C39D10.7 – Chitin-binding type-2 domain-containing protein in Caenorhabditis elegans

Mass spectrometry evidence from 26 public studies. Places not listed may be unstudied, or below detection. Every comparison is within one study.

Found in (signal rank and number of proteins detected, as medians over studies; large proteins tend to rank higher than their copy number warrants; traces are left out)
whole animal — #530 of 4700 (4 studies, 67 to 1900)
whole organism — #560 of 3800 (7 studies, 100 to 1500)
whole body — #700 of 4900 (8 studies, middle half 390 to 1000)
whole worm — #450 of 1400 (1 study)
young adult — #710 of 3300 (2 studies, 530 to 890)
germline — #420 of 720 (1 study)
gonad — #910 of 2500 (1 study)
adult worm — #1100 of 2100 (1 study)

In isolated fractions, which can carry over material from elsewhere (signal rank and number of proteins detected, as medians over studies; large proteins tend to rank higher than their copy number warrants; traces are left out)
whole-animal lysate, soluble fraction — #430 of 4000 (1 study)
whole animal, insoluble fraction — #600 of 3900 (1 study)

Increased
single whole adult Caenorhabditis elegans worms | adult day 10 vs adult day 1 | 17× (n=10)
single whole adult Caenorhabditis elegans worms | adult day 5 vs adult day 1 | 16× (n=11)
insoluble protein aggregates from Caenorhabditis elegans | day 6 vs day 0, wild type | 4× (n=3)
whole adult C. elegans worms | day 5 vs day 1 of adulthood, wild type | 5.1× (n=4)
whole adult C. elegans worms | day 15 vs day 1 of adulthood, wild type | 12× (n=4)
whole adult Caenorhabditis elegans worms fed E. coli HT115 | adult day 12 vs adult day 2, both control RNAi | 7.3× (n=5)
1-day-old adult Caenorhabditis elegans wild-type worms | cisplatin (300 ug/ml, 6 h) vs untreated | 1.4× (n=4)
1-day-old adult Caenorhabditis elegans sek-1 mutant worms | cisplatin (300 ug/ml, 6 h) vs untreated, in sek-1 mutants | 1.4× (n=4)

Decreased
single whole aged Caenorhabditis elegans worms | mobility class C vs mobility class A | 2.8× (n=10)
single whole aged Caenorhabditis elegans worms | mobility class C vs mobility class B | 2.6× (n=10)
whole Caenorhabditis elegans worms | ufd-3 mutant vs wild type | 1.7× (n=3)
whole day 5 adult Caenorhabditis elegans worms | rpn-6 RNAi vs empty vector RNAi | 1.5× (n=3)

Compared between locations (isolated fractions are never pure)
Caenorhabditis elegans | gonad vs intestine, single-worm tissue | 2.9× higher (n=6)
Caenorhabditis elegans | gonad vs intestine, tissue pooled from five worms | 2.8× higher (n=4)